Title: CAR 18:1;O

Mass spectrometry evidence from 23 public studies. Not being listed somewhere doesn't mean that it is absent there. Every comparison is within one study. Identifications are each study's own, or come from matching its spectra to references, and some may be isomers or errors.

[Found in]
* liver (Mus musculus)  4 studies
* blood plasma (Homo sapiens)  2 studies
* feces (Homo sapiens)  2 studies
* cecal contents (Mus musculus)  2 studies
* cerebral cortex (Mus musculus)  2 studies
* blood plasma (Mus musculus)  2 studies
* blood plasma (Rattus norvegicus)  2 studies
* blood serum (Rattus norvegicus)  2 studies
* cerebrospinal fluid (Homo sapiens)  1 study
* blood serum (Homo sapiens)  1 study
* epididymal adipose tissue (Mus musculus)  1 study
* skeletal muscle (Mus musculus)  1 study
* lung (Mus musculus)  1 study
* skeletal muscle (tibialis anterior) (Mus musculus)  1 study
* skeletal muscle (upper arm) (Mus musculus)  1 study
* heart (Mus musculus)  1 study
* kidney (Mus musculus)  1 study
* liver tumor (Mus musculus)  1 study
* portal vein plasma (Mus musculus)  1 study
* hippocampus (Rattus norvegicus)  1 study
* heart (Rattus norvegicus)  1 study
* kidney (Rattus norvegicus)  1 study
* lung (Rattus norvegicus)  1 study
* liver (Rattus norvegicus)  1 study

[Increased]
* immediately after 90-minute run vs before run, in plasma of young adult volunteers: 2.5× (n=19)
* 60 min after 90-minute run vs before run, in plasma of young adult volunteers: 2.6× (n=19)
* repeated closed-head impacts vs sham, 4 h after, in serum of adult male and female Sprague-Dawley rats: 2.2× (n=11)
* immediately after race walk vs before race walk, in serum of male student race-walking athletes: 3.2× (n=19)
* metronidazole vs placebo, both on high-fat diet, in cecal contents of C57BL/6J mice: 1.9× (n=4)
* 129S6 vs C57BL/6J, in cecal contents of male 129S6 mice fed a high-fat diet vs cecal contents of male C57BL/6J mice fed a high-fat diet: 4.3× (n=6)
* parental P. vranovensis exposure vs parental E. coli HB101, in embryos of Caenorhabditis elegans: 1.9× (n=2)
* age 2 months vs birth, in feces of infants and young children: 5.7× (n=40)
* age 6 months vs birth, in feces of infants and young children: 4.6× (n=40)
* maternal LPS (5 h) vs vehicle, in liver of female fetuses of C57BL/6JRj mice at gestation day 17: 1.5× (n=8)
* maternal LPS (12 h) vs vehicle, in liver of female fetuses of C57BL/6JRj mice at gestation day 17: 1.8× (n=8)

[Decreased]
* high-fat diet (placebo water) vs chow diet, in cecal contents of 129S1/SvImJ mice: 2.5× (n=4)
* high-fat diet (placebo water) vs chow diet, in cecal contents of 129S6/SvEvTac mice: 6.8× (n=4)
* vancomycin vs placebo, both on high-fat diet, in cecal contents of 129S1/SvImJ mice: 1.7× (n=4)
* VLCAD knockout vs wild type, both on chow diet and fed, in hearts of seven-month-old male mice on a chow diet, fed: 7.3× (n=9)